KRR1 small subunit processome component (PF3D7_0208200) in Plasmodium falciparum

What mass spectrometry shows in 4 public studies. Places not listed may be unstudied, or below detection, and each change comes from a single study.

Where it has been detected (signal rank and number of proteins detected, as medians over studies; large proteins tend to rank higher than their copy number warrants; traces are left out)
- gametocytes — #1000 of 4300 (1 study)
- asexual blood stage (Plasmodium falciparum with Homo sapiens) — #1400 of 5900 (1 study)
- cultured cells — #1200 of 3800 (2 studies, 760 to 1700)
- cultured cells (Plasmodium falciparum with Homo sapiens) — #1500 of 2500 (1 study)

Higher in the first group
- DPL deletion vs wild type, day 9 [Plasmodium falciparum IGP2 gametocytes in cultured human red blood cells]: 1.6x (n=4)